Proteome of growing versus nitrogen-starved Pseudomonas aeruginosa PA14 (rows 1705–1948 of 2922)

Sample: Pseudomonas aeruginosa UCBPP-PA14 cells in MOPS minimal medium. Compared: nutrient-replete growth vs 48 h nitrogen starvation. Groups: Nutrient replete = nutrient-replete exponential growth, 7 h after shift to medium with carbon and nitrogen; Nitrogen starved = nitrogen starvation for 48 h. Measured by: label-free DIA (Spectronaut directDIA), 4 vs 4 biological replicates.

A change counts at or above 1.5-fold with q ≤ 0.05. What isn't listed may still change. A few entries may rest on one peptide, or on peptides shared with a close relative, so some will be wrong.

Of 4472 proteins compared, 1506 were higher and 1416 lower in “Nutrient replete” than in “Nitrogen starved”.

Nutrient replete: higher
thyA, Thymidylate synthase — 2.7x, 4/4 agree
yedE, Putative transport permease protein — 2.7x, 4/4 agree
PA14_71700, Putative acetyltransferase, GNAT family — 2.7x, 4/4 agree
PA14_06250, Putative acetyltransferase, GNAT family — 2.7x, 4/4 agree
PA14_18600, Putative ABC transporter, ATP-binding protein — 2.7x, 4/4 agree
trmJ, tRNA (cytidine/uridine/adenosine-2'-O-)-methyltransferase TrmJ — 2.7x, 4/4 agree
PA14_46740, tRNA_edit domain-containing protein — 2.7x, 4/4 agree
hslO, 33 kDa chaperonin — 2.7x, 4/4 agree
trpG, Anthranilate synthase component II — 2.7x, 4/4 agree
ycaJ, Replication-associated recombination protein A — 2.7x, 4/4 agree
wzm, Transport permease protein — 2.7x, 4/4 agree
PA14_66350, Putative acyl-CoA dehydrogenase — 2.7x, 4/4 agree
leuB, 3-isopropylmalate dehydrogenase — 2.7x, 4/4 agree
PA14_38395, Resistance-Nodulation-Cell Division (RND) multidrug efflux membrane fusion protein — 2.7x, 4/4 agree
PA14_31840, Putative protease — 2.7x, 4/4 agree
PA14_42780, Uncharacterized protein — 2.7x, 4/4 agree
glyA, Serine hydroxymethyltransferase — 2.7x, 4/4 agree
fpvA, Ferripyoverdine receptor — 2.7x, 4/4 agree
PA14_67010, Putative methyl-accepting chemotaxis transducer — 2.7x, 4/4 agree
pyrF, Orotidine 5'-phosphate decarboxylase — 2.7x, 4/4 agree
lpxD, UDP-3-O-acylglucosamine N-acyltransferase — 2.7x, 4/4 agree
ilvC, Ketol-acid reductoisomerase (NADP(+)) — 2.7x, 4/4 agree
PA14_50510, DUF2288 domain-containing protein — 2.7x, 4/4 agree
fdxA, Ferredoxin — 2.7x, 4/4 agree
PA14_65795, Probable acetolactate synthase large subunit — 2.7x, 4/4 agree
PA14_40790, Putative transcriptional regulator — 2.6x, 4/4 agree
PA14_14550, Uncharacterized protein — 2.6x, 4/4 agree
PA14_31000, HupE/UreJ family protein — 2.6x, 4/4 agree
folA, Dihydrofolate reductase — 2.6x, 4/4 agree
PA14_39790, Uncharacterized protein — 2.6x, 4/4 agree
ahcY, Adenosylhomocysteinase — 2.6x, 4/4 agree
rsfS, Ribosomal silencing factor RsfS — 2.6x, 4/4 agree
PA14_68440, Putative oxidoreductase, molybdopterin-binding — 2.6x, 4/4 agree
PA14_65940, Putative NADH:flavin oxidoreductase — 2.6x, 4/4 agree
hpcG, 2-oxo-hept-3-ene-1,7-dioate hydratase — 2.6x, 4/4 agree
pnp, Polyribonucleotide nucleotidyltransferase — 2.6x, 4/4 agree
lepA, Elongation factor 4 — 2.6x, 4/4 agree
aroQ1, 3-dehydroquinate dehydratase — 2.6x, 4/4 agree
PA14_51890, 4HBT domain-containing protein — 2.6x, 4/4 agree
PA14_69980, Putative transcriptional regulator — 2.6x, 4/4 agree
fabB, 3-oxoacyl-[acyl-carrier-protein] synthase 1 — 2.6x, 4/4 agree
flgD, Basal-body rod modification protein FlgD — 2.6x, 4/4 agree
nhaP, Na+/H+ antiporter NhaP — 2.6x, 4/4 agree
PA14_25810, Putative oxidase — 2.6x, 4/4 agree
oprQ, Putative outer membrane porin, OprD family — 2.6x, 4/4 agree
ribC, Riboflavin synthase alpha chain — 2.6x, 4/4 agree
PA14_19205, Nudix hydrolase domain-containing protein — 2.6x, 4/4 agree
PA14_59220, Pyocin S5 — 2.6x, 4/4 agree
PA14_24300, DUF1329 domain-containing protein — 2.6x, 4/4 agree
hisG, ATP phosphoribosyltransferase — 2.6x, 4/4 agree
thrC, Threonine synthase — 2.6x, 4/4 agree
suhB, Inositol-1-monophosphatase — 2.6x, 4/4 agree
oprE, Anaerobically-induced outer membrane porin OprE — 2.6x, 4/4 agree
holA, DNA polymerase III subunit delta — 2.6x, 4/4 agree
pgk, Phosphoglycerate kinase — 2.6x, 4/4 agree
PA14_39460, Catalase domain-containing protein — 2.6x, 4/4 agree
PA14_02300, Putative short-chain dehydrogenase — 2.5x, 4/4 agree
dinG, ATP-dependent DNA helicase DinG — 2.5x, 4/4 agree
PA14_36260, Cyclic-guanylate-specific phosphodiesterase — 2.5x, 3/3 agree
pabC, 4-amino-4-deoxychorismate lyase — 2.5x, 4/4 agree
PA14_00410, Putative dioxygenase — 2.5x, 4/4 agree
PA14_64000, Putative translation initiation factor SUI1 — 2.5x, 4/4 agree
PA14_54040, Probable amino acid permease — 2.5x, 4/4 agree
slt, Putative soluble lytic transglycosylase — 2.5x, 4/4 agree
PA14_35760, N-acetyltransferase domain-containing protein — 2.5x, 4/4 agree
msbA, Transport protein MsbA — 2.5x, 4/4 agree
PA14_48500, Putative transcriptional regulator — 2.5x, 4/4 agree
tmk, Thymidylate kinase — 2.5x, 4/4 agree
chpC, Putative chemotaxis protein methyltransferase CheR — 2.5x, 4/4 agree
rne, Ribonuclease E — 2.5x, 4/4 agree
rarD, Putative permease — 2.5x, 3/3 agree
ycfH, Putative deoxyribonuclease, TatD family — 2.5x, 4/4 agree
wapQ, Putative heptose kinase WapQ — 2.5x, 4/4 agree
minC, Probable septum site-determining protein MinC — 2.5x, 4/4 agree
prfA, Peptide chain release factor 1 — 2.5x, 4/4 agree
PA14_11170, Class I SAM-dependent methyltransferase — 2.5x, 4/4 agree
cobW, Putative cobalamin biosynthesis protein cobW — 2.5x, 4/4 agree
exbD, Putative biopolymer transport protein — 2.5x, 4/4 agree
PA14_41260, Putative two-component response regulator — 2.5x, 4/4 agree
mreC, Cell shape-determining protein MreC — 2.5x, 4/4 agree
mtgA, Biosynthetic peptidoglycan transglycosylase — 2.5x, 4/4 agree
gpmI, 2,3-bisphosphoglycerate-independent phosphoglycerate mutase — 2.5x, 4/4 agree
ispA, Geranyltranstransferase — 2.5x, 4/4 agree
PA14_04070, DUF523 domain-containing protein — 2.5x, 4/4 agree
ppa, Inorganic pyrophosphatase — 2.5x, 4/4 agree
PA14_66800, GBBH-like_N domain-containing protein — 2.5x, 4/4 agree
iscU, Iron-sulfur cluster assembly scaffold protein IscU — 2.5x, 4/4 agree
PA14_09950, Putative oxidoreductase — 2.5x, 4/4 agree
PA14_27710, Dehydrogenase — 2.5x, 4/4 agree
PA14_05290, UPF0301 protein PA14_05290 — 2.5x, 4/4 agree
infB, Translation initiation factor IF-2 — 2.5x, 4/4 agree
serB, O-phosphoserine phosphohydrolase — 2.4x, 4/4 agree
PA14_35060, Lipoprotein — 2.4x, 3/3 agree
PA14_03530, Probable transcriptional regulator — 2.4x, 4/4 agree
lepB, Signal peptidase I — 2.4x, 4/4 agree
PA14_63890, Putative short-chain dehydrogenase — 2.4x, 4/4 agree
PA14_69340, Putative ATP-binding component of ABC transporter — 2.4x, 4/4 agree
PA14_40020, FA_desaturase domain-containing protein — 2.4x, 4/4 agree
cpaF2, Putative type II secretion system protein — 2.4x, 4/4 agree
rpoA, DNA-directed RNA polymerase subunit alpha — 2.4x, 4/4 agree
PA14_12920, Probable ABC-type taurine transporter, periplasmic component — 2.4x, 4/4 agree
icc, 3',5'-cyclic adenosine monophosphate phosphodiesterase CpdA — 2.4x, 4/4 agree
PA14_28895, Protein kinase domain-containing protein — 2.4x, 4/4 agree
hemF, Oxygen-dependent coproporphyrinogen-III oxidase — 2.4x, 4/4 agree
hisD, Histidinol dehydrogenase — 2.4x, 4/4 agree
trpS, Tryptophan--tRNA ligase — 2.4x, 4/4 agree
cysG, Siroheme synthase — 2.4x, 4/4 agree
murA, UDP-N-acetylglucosamine 1-carboxyvinyltransferase — 2.4x, 4/4 agree
recR, Recombination protein RecR — 2.4x, 4/4 agree
PA14_16130, Putative carnitine dehydratase — 2.4x, 4/4 agree
PA14_07240, Lipoprotein — 2.4x, 4/4 agree
PA14_16210, YaeQ family protein — 2.4x, 4/4 agree
PA14_02700, Putative aminotransferase, class III — 2.4x, 4/4 agree
PA14_11260, Putative NAD-dependent epimerase — 2.4x, 4/4 agree
PA14_72710, Putative amino acid transporter — 2.4x, 4/4 agree
ybeY, Endoribonuclease YbeY — 2.4x, 4/4 agree
rhlE, ATP-dependent RNA helicase RhlE — 2.4x, 4/4 agree
PA14_21210, Phosphoethanolamine transferase EptA — 2.4x, 4/4 agree
glmM, Phosphoglucosamine mutase — 2.4x, 4/4 agree
PA14_30990, Transmembrane anchor protein — 2.4x, 4/4 agree
oadA, Putative transcarboxylase subunit — 2.4x, 4/4 agree
PA14_68050, Putative membrane protein — 2.4x, 4/4 agree

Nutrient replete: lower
PA14_01240, Carbonic anhydrase — 2.8x, 4/4 agree
PA14_47440, Putative 2-hydroxyacid dehydrogenase — 2.8x, 4/4 agree
cspD, Cold shock-like protein CspD — 2.8x, 4/4 agree
bkdR, Transcriptional regulator BkdR — 2.8x, 4/4 agree
dppA1, Di/tripeptide-binding protein 1 — 2.8x, 4/4 agree
PA14_19410, Polyphosphate kinase-2-related domain-containing protein — 2.8x, 4/4 agree
PA14_18210, Putative deoxyribonuclease, TatD family — 2.8x, 4/4 agree
phaC, Uncharacterized protein — 2.8x, 3/3 agree
pgl, 6-phosphogluconolactonase — 2.8x, 4/4 agree
PA14_29470, Methyltransf_11 domain-containing protein — 2.8x, 4/4 agree
PA14_16880, Putative permease of ABC transporter — 2.8x, 4/4 agree
PA14_09780, VOC family protein — 2.8x, 4/4 agree
PA14_47610, Putative transcriptional regulator — 2.8x, 4/4 agree
PA14_56210, Tetratricopeptide repeat protein — 2.8x, 4/4 agree
PA14_14130, SnoaL-like domain-containing protein — 2.8x, 4/4 agree
PA14_46620, Putative pyridine nucleotide-disulphide oxidoreductase — 2.8x, 4/4 agree
PA14_47060, Putative short chain dehydrogenase — 2.8x, 4/4 agree
PA14_04270, Putative transcriptional regulator — 2.8x, 4/4 agree
phaE, Uncharacterized protein — 2.8x, 4/4 agree
PA14_70110, Putative cardiolipin synthase — 2.8x, 4/4 agree
PA14_68420, Putative transcriptional regulator, LysR family — 2.8x, 4/4 agree
cobB, NAD-dependent protein deacylase — 2.8x, 4/4 agree
PA14_58810, Cobalt transport protein CbiM — 2.8x, 4/4 agree
PA14_35470, XRE family transcriptional regulator — 2.8x, 4/4 agree
rmlD, dTDP-4-dehydrorhamnose reductase — 2.8x, 4/4 agree
kguE, Putative putative epimerase — 2.8x, 4/4 agree
aruD, N-succinylglutamate 5-semialdehyde dehydrogenase — 2.8x, 4/4 agree
PA14_67440, Putative chlorohydrolase — 2.8x, 4/4 agree
glcC, Glc operon transcriptional activator — 2.8x, 4/4 agree
oprM, Major intrinsic multiple antibiotic resistance efflux outer membrane protein OprM — 2.8x, 4/4 agree
PA14_09630, Putative acyl-CoA dehydrogenase — 2.8x, 4/4 agree
PA14_22480, 3-phosphoglycerate kinase — 2.8x, 4/4 agree
PA14_21700, Histidine kinase — 2.8x, 4/4 agree
PA14_17570, Putative metallo-beta-lactamase superfamily protein — 2.8x, 4/4 agree
ygfF, Putative short-chain dehydrogenase — 2.7x, 4/4 agree
PA14_40560, DUF3509 domain-containing protein — 2.7x, 4/4 agree
yncB, Putative NADP-dependent oxidoreductase — 2.7x, 4/4 agree
PA14_28420, Putative transcriptional regulator, LysR family — 2.7x, 4/4 agree
act, Putative transcriptional activator — 2.7x, 4/4 agree
PA14_20750, Putative chemotaxis signal transduction protein — 2.7x, 4/4 agree
PA14_11130, Putative short chain dehydrogenase — 2.7x, 4/4 agree
PA14_71570, Putative glucose-6-phosphate 1-epimerase — 2.7x, 4/4 agree
PA14_46900, Sn-glycerol-3-phosphate transporter — 2.7x, 4/4 agree
PA14_06990, Putative exported protein — 2.7x, 4/4 agree
PA14_71250, V4R domain-containing protein — 2.7x, 4/4 agree
PA14_39770, Putative regulatory protein — 2.7x, 4/4 agree
aruG, Arginine/ornithine succinyltransferase AII subunit — 2.7x, 4/4 agree
PA14_04330, Putative integral membrane protein — 2.7x, 4/4 agree
PA14_55080, Exonuc_VII_L domain-containing protein — 2.7x, 4/4 agree
PA14_31530, Putative acyl-CoA thiolase — 2.7x, 4/4 agree
PA14_59845, DUF2845 domain-containing protein — 2.7x, 4/4 agree
spuB, Glutamine synthetase — 2.7x, 4/4 agree
PA14_22730, Histidine kinase — 2.7x, 4/4 agree
pslL, Possible acetyltransferase — 2.7x, 4/4 agree
spuD, Putrescine-binding periplasmic protein SpuD — 2.7x, 4/4 agree
PA14_54540, Tripartite tricarboxylate transporter substrate binding protein — 2.7x, 4/4 agree
vapI, Putative virulence-associated protein — 2.7x, 4/4 agree
xdhB, Xanthine dehydrogenase — 2.7x, 4/4 agree
fbpA, Putative iron ABC transporter, periplasmic iron-binding protein — 2.7x, 4/4 agree
gnyA, Alpha subunit of geranoyl-CoA carboxylase, GnyA — 2.6x, 4/4 agree
cmaX, Putative cytoplasmic membrane-associated protein — 2.6x, 4/4 agree
blc, Outer membrane lipoprotein Blc — 2.6x, 4/4 agree
PA14_24840, Putative transcriptional regulator — 2.6x, 4/4 agree
rmlB, dTDP-glucose 4,6-dehydratase — 2.6x, 4/4 agree
PA14_06480, Putative hydrolase — 2.6x, 4/4 agree
PA14_46250, Putative SAM-dependent methyltransferase — 2.6x, 4/4 agree
motY, Putative outer membrane protein, OmpA family — 2.6x, 4/4 agree
PA14_32670, FAA_hydrolase domain-containing protein — 2.6x, 4/4 agree
PA14_47520, Putative transcriptional regulator — 2.6x, 4/4 agree
PA14_56880, Putative membrane fusion protein — 2.6x, 4/4 agree
mexB, Efflux pump membrane transporter — 2.6x, 4/4 agree
PA14_46520, Lipoprotein — 2.6x, 4/4 agree
elbB, Glyoxalase — 2.6x, 4/4 agree
PA14_45250, Putative transcriptional regulator — 2.6x, 4/4 agree
PA14_55820, Putative membrane protein — 2.6x, 4/4 agree
PA14_16840, Putative lipoprotein — 2.6x, 4/4 agree
PA14_05920, Putative membrane protein — 2.6x, 4/4 agree
csuD, Putative type 1 pili usher protein CsuD — 2.6x, 4/4 agree
PA14_01160, Phage_base_V domain-containing protein — 2.6x, 4/4 agree
PA14_16820, Putative efflux transmembrane protein — 2.6x, 4/4 agree
PA14_17410, S-formylglutathione hydrolase — 2.6x, 4/4 agree
PA14_45260, Lipoprotein — 2.6x, 4/4 agree
ycgB, Putative sporulation protein — 2.6x, 4/4 agree
PA14_64030, DUF2333 family protein — 2.6x, 4/4 agree
exaA, PQQ-linked alcohol dehydrogenase — 2.6x, 4/4 agree
PA14_01940, Putative RND efflux membrane fusion protein — 2.6x, 4/4 agree
PA14_33220, HlyD_D23 domain-containing protein — 2.6x, 4/4 agree
narX, Sensor protein — 2.6x, 4/4 agree
PA14_21480, DUF3304 domain-containing protein — 2.5x, 4/4 agree
PA14_00720, DUF1161 domain-containing protein — 2.5x, 4/4 agree
csrA, Translational regulator CsrA — 2.5x, 4/4 agree
ugpQ, Putative phosphodiesterase — 2.5x, 4/4 agree
PA14_68490, Putative thioesterase — 2.5x, 4/4 agree
PA14_21130, Putative outer membrane lipoprotein — 2.5x, 4/4 agree
aer, Aerotaxis receptor Aer — 2.5x, 4/4 agree
PA14_14250, SRPBCC family protein — 2.5x, 4/4 agree
qor, Quinone oxidoreductase — 2.5x, 4/4 agree
PA14_14170, Putative glutathione S-transferase — 2.5x, 4/4 agree
PA14_04040, DUF2059 domain-containing protein — 2.5x, 4/4 agree
algZ, DNA binding-protein — 2.5x, 4/4 agree
PA14_37150, SnoaL-like domain-containing protein — 2.5x, 4/4 agree
PA14_58820, FAD/FMN-containing dehydrogenase — 2.5x, 4/4 agree
xdhA, Xanthine dehydrogenase — 2.5x, 4/4 agree
muiA, Putative mucoidy inhibitor A — 2.5x, 4/4 agree
aruF, Arginine/ornithine succinyltransferase AI subunit — 2.5x, 4/4 agree
PA14_11320, DUF2796 domain-containing protein — 2.5x, 4/4 agree
gloA3, Lactoylglutathione lyase — 2.5x, 4/4 agree
PA14_10080, SnoaL-like domain-containing protein — 2.5x, 4/4 agree
PA14_22380, Putative nuclease — 2.5x, 4/4 agree
PA14_25100, DUF1653 domain-containing protein — 2.5x, 4/4 agree
PA14_02720, Putative binding protein component of ABC transporter — 2.5x, 4/4 agree
hutC, Histidine utilization genes repressor protein — 2.4x, 4/4 agree
hemN, Coproporphyrinogen-III oxidase — 2.4x, 3/3 agree
PA14_36300, Putative transcriptional regulator, TetR family — 2.4x, 4/4 agree
PA14_34850, Putative tRNA synthase — 2.4x, 4/4 agree
PA14_19700, Putative class II aldolase/adducin domain protein — 2.4x, 4/4 agree
mmsR, Transcriptional regulator MmsR — 2.4x, 4/4 agree
PA14_72850, Putative glutamine synthetase — 2.4x, 4/4 agree
PA14_11790, Putative amino acid transporter — 2.4x, 4/4 agree
PA14_48890, Replication initiation factor — 2.4x, 4/4 agree
PA14_22660, ABC-type transporter, periplasmic component — 2.4x, 4/4 agree
potA, Spermidine/putrescine import ATP-binding protein PotA — 2.4x, 4/4 agree